**Burkholderia cenocepacia BCAL2401 – Exported protein**

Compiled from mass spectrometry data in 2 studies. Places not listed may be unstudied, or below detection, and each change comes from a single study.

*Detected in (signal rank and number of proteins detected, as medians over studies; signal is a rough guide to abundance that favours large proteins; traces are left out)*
• cultured cells [no. 1200 of 2200 (2 studies, 950 to 1400)]

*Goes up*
• pglL complemented vs pglL deletion — Burkholderia cenocepacia K56-2 whole cells grown in LB — 1.9× (n=5)

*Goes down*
• pglL deletion vs wild type — Burkholderia cenocepacia K56-2 whole cells grown in LB — 2× (n=5)
• OGC deletion vs wild type — Burkholderia cenocepacia K56-2 whole cells grown in LB — 2.5× (n=5)
• pglL and OGC double deletion vs wild type — Burkholderia cenocepacia K56-2 whole cells grown in LB — 1.7× (n=5)